== CL 36:4_36:4 ==

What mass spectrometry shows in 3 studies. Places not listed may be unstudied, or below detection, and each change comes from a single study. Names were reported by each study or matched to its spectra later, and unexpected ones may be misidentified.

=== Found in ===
- brain (Mus musculus) | 2 studies
- whole body (Haemonchus contortus) | 1 study
- adrenal gland (Mus musculus) | 1 study
- brown adipose tissue (Mus musculus) | 1 study
- ear skin (Mus musculus) | 1 study
- eye (Mus musculus) | 1 study
- kidney (Mus musculus) | 1 study
- liver (Mus musculus) | 1 study
- skeletal muscle (Mus musculus) | 1 study
- small intestine (Mus musculus) | 1 study
- testis (Mus musculus) | 1 study
- white adipose tissue (Mus musculus) | 1 study

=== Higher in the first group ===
- Fads2 knockout vs wild type, in brain of 8-10 week old male C57BL/6J mice: 2.1× (n=3)
- Fads2 knockout vs wild type, in eye of 8-10 week old male C57BL/6J mice: 1.9× (n=3)
- Fads2 knockout vs wild type, in skeletal muscle of 8-10 week old male C57BL/6J mice: 1.8× (n=3)
- Fads2 knockout vs wild type, in testis of 8-10 week old male C57BL/6J mice: 5.4× (n=3)